## HINT1 – Histidine triad nucleotide binding protein 1, isoform A in Drosophila melanogaster

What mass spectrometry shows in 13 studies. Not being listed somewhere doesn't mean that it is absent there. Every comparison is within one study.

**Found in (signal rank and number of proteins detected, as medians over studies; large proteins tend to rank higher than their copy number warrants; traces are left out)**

testis: #510 of 5700 (1 study)
prepupa: #600 of 6900 (1 study)
head: #560 of 5100 (2 studies, 270 to 850)
embryo: #390 of 1600 (1 study)
larva: #870 of 5100 (2 studies, 790 to 950)
whole body: #860 of 4300 (2 studies, 650 to 1100)
S2 cells (Drosophila melanogaster with Cricket paralysis virus): #490 of 1400 (1 study)
S2 cells: #530 of 1400 (1 study)
midgut: #790 of 2400 (1 study)
flight muscle: #790 of 2200 (1 study)

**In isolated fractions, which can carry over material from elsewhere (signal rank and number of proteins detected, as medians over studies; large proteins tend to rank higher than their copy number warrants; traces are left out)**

L2-4 cells, cytoplasm: #360 of 3300 (1 study)
L2-4 cells, membranes: #630 of 3900 (1 study)
brain, mitochondria: #520 of 2000 (1 study)
L2-4 cells, soluble nuclear extract: #1100 of 3800 (1 study)

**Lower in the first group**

P. entomophila infection (6 h) vs uninfected, in dissected guts of adult male Drosophila melanogaster: 1.9x (n=5)
P. entomophila infection (16 h) vs uninfected, in dissected guts of adult male Drosophila melanogaster: 1.7x (n=5)
P. entomophila infection (16 h) vs uninfected, in dissected guts of adult female Drosophila melanogaster: 1.8x (n=5)